# dsdA (Probable D-serine dehydratase) in Bacillus subtilis

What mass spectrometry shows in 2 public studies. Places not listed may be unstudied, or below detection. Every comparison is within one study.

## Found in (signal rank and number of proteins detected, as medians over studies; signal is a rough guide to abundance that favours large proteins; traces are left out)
• pellicle biofilm	#1200 of 2500 (1 study)

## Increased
• 3% ethanol (60 min) vs untreated, in stressosome deletion strain — Bacillus subtilis PY79 cells with clean deletion of rsbRA-rsbS and all other stressosome components — 2.1-fold (n=3)
• 20 h vs 8 h of biofilm growth — pellicle biofilm of Bacillus subtilis NCIB 3610 — 1.6-fold (n=3)
• 32 h vs 8 h of biofilm growth — pellicle biofilm of Bacillus subtilis NCIB 3610 — 1.7-fold (n=3)